nuo10.6 (NADH:ubiquinone oxidoreductase 10.6kD subunit) in Neurospora crassa

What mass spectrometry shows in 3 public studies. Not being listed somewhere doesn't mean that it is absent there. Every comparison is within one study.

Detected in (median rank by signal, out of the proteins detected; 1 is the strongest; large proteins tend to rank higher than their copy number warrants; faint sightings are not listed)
  cultured cells  #1500 of 3200 (2 studies, 1100 to 1800)
  mycelium  #1600 of 3600 (1 study)
  conidia  #1900 of 3600 (1 study)